CN hydrolase domain-containing protein (BTD), Gallus gallus

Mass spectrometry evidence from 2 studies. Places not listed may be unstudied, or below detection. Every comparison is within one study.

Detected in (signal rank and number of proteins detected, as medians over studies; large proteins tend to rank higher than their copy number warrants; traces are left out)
• DT40 cells | #3600 of 6100 (1 study)

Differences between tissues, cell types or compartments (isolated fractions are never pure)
• migrasomes (collagen) vs cell body — Gallus gallus embryo cells — 2× higher (n=3)
• migrasomes (trypsin) vs cell body — Gallus gallus embryo cells — 2× higher (n=2)